# Drosophila melanogaster Rrp42, Ribosomal RNA-processing protein 42

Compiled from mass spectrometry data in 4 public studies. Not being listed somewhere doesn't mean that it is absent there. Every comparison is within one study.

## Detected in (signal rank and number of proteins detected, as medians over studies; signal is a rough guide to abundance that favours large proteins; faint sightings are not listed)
- S2R+ cells [#3000 of 4200 (1 study)]
- prepupa [#4300 of 6900 (1 study)]

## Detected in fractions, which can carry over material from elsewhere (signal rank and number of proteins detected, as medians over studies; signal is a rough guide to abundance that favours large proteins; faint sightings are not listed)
- embryo, nucleus [#940 of 3600 (1 study)]

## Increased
- P. entomophila infection (16 h) vs uninfected, in dissected guts of adult male Drosophila melanogaster: quantified only in male 16 h infected (n=5)
- Fl(2)d knockdown vs lacZ control knockdown, in Drosophila S2R+ cells: 2.1× (n=4)